**Pseudomonas aeruginosa Probable ATP-dependent RNA helicase (PA3950)**

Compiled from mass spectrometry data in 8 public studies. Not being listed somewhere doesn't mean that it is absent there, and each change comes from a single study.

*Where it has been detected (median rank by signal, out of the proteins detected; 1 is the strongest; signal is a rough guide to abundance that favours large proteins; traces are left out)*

- cultured cells (Pseudomonas aeruginosa with Pseudomonas phage phiKZ) | no. 630 of 3300 (1 study)
- cultured cells | no. 1600 of 3500 (6 studies, 610 to 2600)
- cultured cells (Pseudomonas aeruginosa with Pseudomonas phage WCHPA-P1) | no. 2200 of 3400 (1 study)

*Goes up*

- oxaborole-resistant mutant 11 vs wild type [Pseudomonas aeruginosa cultured in LB medium to early stationary phase]: 1.6-fold (n=4)